MYH9.9 (Splicing factor, CC1-like protein) in Arabidopsis thaliana

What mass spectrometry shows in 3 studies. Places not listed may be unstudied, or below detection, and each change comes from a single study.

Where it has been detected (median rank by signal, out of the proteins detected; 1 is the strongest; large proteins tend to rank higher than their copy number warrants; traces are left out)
mature pollen [#1600 of 3700 (1 study)]
seedling [#4700 of 6800 (1 study)]
whole plant [#6500 of 10000 (1 study)]